Microglia from PI3Kgamma-knockout mice after stroke: LPS preconditioning versus saline

CD11b-positive cells were isolated by magnetic sorting from the brains of adult mice lacking phosphoinositide 3-kinase gamma (PI3Kgamma), a kinase that helps control microglial responses after LPS exposure. The mice received a single injection of bacterial lipopolysaccharide (LPS) or saline three days before a 45-minute transient occlusion of the middle cerebral artery, and were studied 48 hours after reperfusion. A single LPS injection like this, called inflammatory preconditioning, reduces infarct size in this stroke model.

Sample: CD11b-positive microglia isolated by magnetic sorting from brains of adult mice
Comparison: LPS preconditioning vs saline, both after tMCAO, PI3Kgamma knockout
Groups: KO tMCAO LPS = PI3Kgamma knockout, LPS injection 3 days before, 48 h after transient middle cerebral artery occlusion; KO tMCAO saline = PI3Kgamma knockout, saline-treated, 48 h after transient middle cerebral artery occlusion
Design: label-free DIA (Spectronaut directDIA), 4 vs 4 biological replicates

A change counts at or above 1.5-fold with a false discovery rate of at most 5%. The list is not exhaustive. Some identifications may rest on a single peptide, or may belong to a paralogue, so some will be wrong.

Of 5190 proteins tested, 1 was higher and none lower in “KO tMCAO LPS” than in “KO tMCAO saline”.

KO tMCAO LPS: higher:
Ifit3 (Interferon-induced protein with tetratricopeptide repeats 3) — 3.7-fold, 4/4 agree

Of 5190 proteins tested, one passed the strict test for a difference: the interferon-induced protein Ifit3, which was higher after LPS preconditioning. Because CD11b is also found on monocytes and macrophages that enter the brain after stroke, the sorted cells may include some of these infiltrating myeloid cells as well as microglia.